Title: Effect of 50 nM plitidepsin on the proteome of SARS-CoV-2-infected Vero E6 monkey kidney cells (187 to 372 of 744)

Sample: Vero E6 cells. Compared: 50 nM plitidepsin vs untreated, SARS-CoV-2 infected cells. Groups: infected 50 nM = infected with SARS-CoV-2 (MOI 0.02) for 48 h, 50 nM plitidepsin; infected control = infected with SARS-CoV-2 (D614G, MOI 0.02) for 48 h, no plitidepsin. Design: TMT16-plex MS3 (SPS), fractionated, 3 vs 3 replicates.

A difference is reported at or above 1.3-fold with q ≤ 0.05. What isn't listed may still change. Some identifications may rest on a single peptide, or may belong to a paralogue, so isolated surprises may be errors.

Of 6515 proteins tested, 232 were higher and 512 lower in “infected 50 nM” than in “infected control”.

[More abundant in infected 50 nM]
Perilipin-2 (PLIN2): 1.5-fold; Serum response factor-binding protein 1 (SRFBP1): 1.5-fold; Phosphatidylinositol-binding clathrin assembly protein (PICALM): 1.5-fold; Protein C-ets-1 (ETS1): 1.5-fold; Actin-related protein 2/3 complex subunit 5-like protein (ARPC5L): 1.5-fold; Zinc finger protein 12 (ZNF12): 1.5-fold; Arginine/serine-rich coiled-coil protein 2 (RSRC2): 1.5-fold; Low-density lipoprotein receptor-related protein 12 (LRP12) from Macaca fascicularis: 1.5-fold; Adapter molecule crk (CRK): 1.5-fold; Interferon-stimulated 20 kDa exonuclease-like 2 (ISG20L2): 1.5-fold; Ubiquinone biosynthesis monooxygenase COQ6, mitochondrial (COQ6): 1.5-fold; Cytosolic arginine sensor for mTORC1 subunit 2 (CASTOR2): 1.5-fold; Rho GTPase-activating protein 23 (ARHGAP23): 1.5-fold; Cyclin-dependent kinase 7 (CDK7): 1.4-fold; Protein FAM136A (FAM136A): 1.4-fold; CUGBP Elav-like family member 1 (CELF1) from Pongo abelii: 1.4-fold; Pterin-4-alpha-carbinolamine dehydratase (PCBD1): 1.4-fold; PRKR-interacting protein 1 (PRKRIP1): 1.4-fold; SR-related and CTD-associated factor 8 (SCAF8): 1.4-fold; Serine/arginine-rich splicing factor 8 (SRSF8): 1.4-fold; Thyroid transcription factor 1-associated protein 26 (CCDC59): 1.4-fold; Nuclear receptor-binding factor 2 (NRBF2): 1.4-fold; E3 ubiquitin-protein ligase TRIM4 (TRIM4): 1.4-fold; NEDD8-conjugating enzyme UBE2F (UBE2F): 1.4-fold; Gamma-taxilin (TXLNG): 1.4-fold; Rab-3A-interacting protein (RAB3IP): 1.4-fold; Endothelial differentiation-related factor 1 (EDF1): 1.4-fold; Ubiquitin-conjugating enzyme E2 H (UBE2H): 1.4-fold; Fatty acid-binding protein, adipocyte (FABP4): 1.4-fold.
Large ribosomal subunit protein uL15 (RPL27A) from Macaca fascicularis: 1.4-fold; Protein CASC3 (CASC3): 1.4-fold; Protein FAM107B (FAM107B): 1.4-fold; Oxysterol-binding protein-related protein 2 (OSBPL2): 1.4-fold; Ubiquinone biosynthesis protein COQ4 homolog, mitochondrial (COQ4): 1.4-fold; Ubiquitin carboxyl-terminal hydrolase 36 (USP36): 1.4-fold; Pleckstrin homology domain-containing family A member 1 (PLEKHA1): 1.4-fold; Ribosomal RNA-processing protein 8 (RRP8): 1.4-fold; Casein kinase II subunit alpha' (CSNK2A2): 1.4-fold; Disabled homolog 2 (DAB2): 1.4-fold; Stonin-2 (STON2): 1.4-fold; Uridine phosphorylase 1 (UPP1): 1.4-fold; Beta-1,3-galactosyltransferase 6 (B3GALT6): 1.4-fold; Peptidyl-prolyl cis-trans isomerase-like 4 (PPIL4): 1.4-fold; Parathymosin (PTMS): 1.4-fold; Large ribosomal subunit protein eL22 (RPL22): 1.4-fold; YTH domain-containing family protein 1 (YTHDF1): 1.4-fold; B-cell CLL/lymphoma 9 protein (BCL9): 1.4-fold; Ethylmalonyl-CoA decarboxylase (ECHDC1): 1.4-fold; Synaptopodin (SYNPO): 1.4-fold; Ankyrin repeat and BTB/POZ domain-containing protein 2 (ABTB2): 1.4-fold; Caspase recruitment domain-containing protein 10 (CARD10): 1.4-fold; Extracellular sulfatase Sulf-2 (SULF2): 1.4-fold; Large ribosomal subunit protein eL13 (RPL13): 1.4-fold; Small ribosomal subunit protein uS8 (RPS15A): 1.4-fold; GDNF-inducible zinc finger protein 1 (GZF1): 1.4-fold; Hepatocyte nuclear factor 1-beta (HNF1B): 1.4-fold; Large ribosomal subunit protein uL16 (RPL10): 1.4-fold; eIF-2-alpha kinase GCN2 (EIF2AK4): 1.4-fold.
Large ribosomal subunit protein eL27 (RPL27): 1.4-fold; Programmed cell death protein 5 (PDCD5): 1.4-fold; Large ribosomal subunit protein eL33 (RPL35A): 1.4-fold; Cytochrome b-c1 complex subunit 7 (UQCRB): 1.4-fold; Dual specificity protein phosphatase 3 (DUSP3): 1.4-fold; PHD finger protein 23 (PHF23): 1.4-fold; Uncharacterized protein FLJ45252 (Q6ZSR9): 1.4-fold; KH domain-containing, RNA-binding, signal transduction-associated protein 3 (KHDRBS3): 1.4-fold; H/ACA ribonucleoprotein complex subunit DKC1 (DKC1): 1.4-fold; Large ribosomal subunit protein eL8 (RPL7A): 1.4-fold; NADH dehydrogenase [ubiquinone] 1 beta subcomplex subunit 9 (NDUFB9) from Gorilla gorilla: 1.4-fold; Large ribosomal subunit protein eL32 (RPL32): 1.4-fold; Oxysterol-binding protein-related protein 3 (OSBPL3): 1.4-fold; Histone-lysine N-methyltransferase SETD2 (SETD2): 1.4-fold; Oligoribonuclease, mitochondrial (REXO2): 1.4-fold; Prostaglandin reductase 1 (PTGR1): 1.4-fold; WD repeat domain phosphoinositide-interacting protein 3 (WDR45B): 1.4-fold; Polyadenylate-binding protein 4 (PABPC4): 1.4-fold; E3 ubiquitin-protein ligase KCMF1 (KCMF1): 1.4-fold; Heme-binding protein 2 (HEBP2): 1.4-fold; ZZ-type zinc finger-containing protein 3 (ZZZ3): 1.4-fold; Apoptosis-stimulating of p53 protein 2 (TP53BP2): 1.4-fold; Cytochrome b-c1 complex subunit Rieske, mitochondrial (UQCRFS1) from Theropithecus gelada: 1.4-fold; Small ribosomal subunit protein eS17 (RPS17): 1.4-fold; ATP-dependent RNA helicase DHX33 (DHX33): 1.4-fold; Optineurin (OPTN) from Macaca mulatta: 1.4-fold; Mitochondrial import inner membrane translocase subunit Tim8 A (TIMM8A): 1.4-fold; Ubiquitin-associated domain-containing protein 1 (UBAC1): 1.4-fold; Nuclear speckle splicing regulatory protein 1 (NSRP1): 1.4-fold.
TGF-beta-activated kinase 1 and MAP3K7-binding protein 2 (TAB2): 1.4-fold; 28 kDa heat- and acid-stable phosphoprotein (PDAP1): 1.4-fold; Protein Shroom2 (SHROOM2): 1.3-fold; Probable ATP-dependent RNA helicase DHX40 (DHX40): 1.3-fold; Eukaryotic translation initiation factor 4E transporter (EIF4ENIF1): 1.3-fold; Large ribosomal subunit protein uL2 (RPL8): 1.3-fold.

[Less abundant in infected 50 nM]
Alanine aminotransferase 2 (GPT2): 2.2-fold; Activating transcription factor 7-interacting protein 1 (ATF7IP): 2.2-fold; Aurora kinase A (AURKA): 2.2-fold; N-acetyltransferase ESCO1 (ESCO1): 2.2-fold; Plexin domain-containing protein 2 (PLXDC2): 2.2-fold; Kinesin-like protein KIF2C (KIF2C): 2.2-fold; Teneurin-3 (TENM3): 2.2-fold; Cadherin EGF LAG seven-pass G-type receptor 2 (CELSR2): 2.2-fold; Rho GTPase-activating protein 39 (ARHGAP39): 2.1-fold; CD276 antigen (CD276): 2.1-fold; Leucine-rich repeat-containing protein 41 (LRRC41): 2.1-fold; Protein S100-A4 (S100A4): 2.1-fold; Progranulin (GRN): 2.1-fold; Protein wntless homolog (WLS): 2.1-fold.
Solute carrier family 12 member 1 (SLC12A1): 2.1-fold; Influenza virus NS1A-binding protein (IVNS1ABP): 2.1-fold; Semaphorin-4B (SEMA4B): 2.1-fold; Dystroglycan 1 (DAG1): 2.1-fold; Lethal(3)malignant brain tumor-like protein 3 (L3MBTL3): 2.1-fold; NPC intracellular cholesterol transporter 2 (NPC2): 2.1-fold; Kinesin-like protein KIF23 (KIF23): 2.1-fold; Spindle and kinetochore-associated protein 3 (SKA3): 2.1-fold; Laminin subunit gamma-1 (LAMC1): 2.1-fold; Ras-specific guanine nucleotide-releasing factor RalGPS1 (RALGPS1): 2.1-fold; Versican core protein (VCAN): 2.1-fold; Transmembrane glycoprotein NMB (GPNMB): 2.1-fold; Zinc finger protein 593 (ZNF593): 2.1-fold; Palmitoyl-protein thioesterase 1 (PPT1): 2.1-fold.
Serine/threonine-protein kinase N3 (PKN3): 2.1-fold; Twisted gastrulation protein homolog 1 (TWSG1): 2-fold; Nucleolar and spindle-associated protein 1 (NUSAP1): 2-fold; Immunoglobulin superfamily member 8 (IGSF8): 2-fold; Albumin (ALB) from Pongo abelii: 2-fold; Vang-like protein 1 (VANGL1): 2-fold; Cell division cycle protein 20 homolog (CDC20): 2-fold; Semaphorin-3B (SEMA3B): 2-fold; UDP-N-acetylglucosamine--peptide N-acetylglucosaminyltransferase 110 kDa subunit (OGT): 2-fold; Integrin beta-5 (ITGB5) from Papio cynocephalus: 2-fold; Neurosecretory protein VGF (VGF): 2-fold; Disks large-associated protein 5 (DLGAP5): 2-fold; Activated RNA polymerase II transcriptional coactivator p15 (SUB1): 2-fold; Centromere-associated protein E (CENPE): 2-fold.
Low-density lipoprotein receptor (LDLR): 2-fold; Fanconi anemia group J protein (BRIP1): 2-fold; Slit homolog 2 protein (SLIT2): 2-fold; Amyloid-beta precursor protein (APP): 2-fold; Helicase-like transcription factor (HLTF): 2-fold; Reticulon-4 receptor-like 2 (RTN4RL2): 2-fold; Cell division cycle-associated protein 3 (CDCA3): 2-fold; Claudin-2 (CLDN2): 1.9-fold; DNA (cytosine-5)-methyltransferase 3B (DNMT3B): 1.9-fold; Serine/threonine-protein kinase 3 (STK3): 1.9-fold; Laminin subunit alpha-4 (LAMA4): 1.9-fold; TBC1 domain family member 31 (TBC1D31) from Pongo abelii: 1.9-fold; Lysine-specific demethylase 5C (KDM5C): 1.9-fold; Protein timeless homolog (TIMELESS): 1.9-fold.
Collagen alpha-1(IV) chain (COL4A1): 1.9-fold; Epithelial cell adhesion molecule (TACSTD1) from Macaca mulatta: 1.9-fold; Thymidylate synthase (TYMS): 1.9-fold; Ribonucleoside-diphosphate reductase large subunit (RRM1): 1.9-fold; SKA complex subunit 1 (SKA1): 1.9-fold; Targeting protein for Xklp2 (TPX2): 1.9-fold; Guanine nucleotide-binding protein G(I)/G(S)/G(O) subunit gamma-5 (GNG5): 1.9-fold; Translocon-associated protein subunit alpha (SSR1): 1.9-fold; Collagen alpha-2(VI) chain (COL6A2): 1.9-fold; Leucine-rich repeat-containing protein 15 (LRRC15): 1.9-fold; Leucine-rich repeat-containing protein 45 (LRRC45): 1.9-fold; Bifunctional 3'-5' exonuclease/ATP-dependent helicase WRN (WRN): 1.9-fold; Leucine-rich repeat-containing protein 49 (LRRC49): 1.9-fold; Receptor-type tyrosine-protein phosphatase S (PTPRS): 1.9-fold.
Kinesin-like protein KIF20B (KIF20B): 1.9-fold; AN1-type zinc finger protein 5 (ZFAND5): 1.9-fold; Ubiquitin carboxyl-terminal hydrolase 11 (USP11): 1.9-fold; Reelin (RELN): 1.9-fold; Fanconi anemia group I protein (FANCI): 1.9-fold; Kinesin-like protein KIF20A (KIF20A): 1.9-fold; RecQ-like DNA helicase BLM (BLM): 1.9-fold; TRPM8 channel-associated factor 1 (TCAF1) from Pongo abelii: 1.9-fold; Aryl hydrocarbon receptor nuclear translocator (ARNT): 1.9-fold; Transcription factor AP-4 (TFAP4): 1.9-fold; Actin filament-associated protein 1-like 1 (AFAP1L1): 1.9-fold; Zinc transporter ZIP10 (SLC39A10): 1.9-fold; Semaphorin-3C (SEMA3C): 1.8-fold; Chromosome-associated kinesin KIF4A (KIF4A): 1.8-fold.
Lymphokine-activated killer T-cell-originated protein kinase (PBK): 1.8-fold; G-protein-signaling modulator 2 (GPSM2): 1.8-fold; Collagen alpha-1(VII) chain (COL7A1): 1.8-fold; Cystatin-C (CST3) from Macaca mulatta: 1.8-fold; Saoe class I histocompatibility antigen, C alpha chain (P30517) from Saguinus oedipus: 1.8-fold; Legumain (LGMN): 1.8-fold; Alpha-protein kinase 2 (ALPK2): 1.8-fold; Denticleless protein homolog (DTL): 1.8-fold; Metal cation symporter ZIP14 (SLC39A14): 1.8-fold.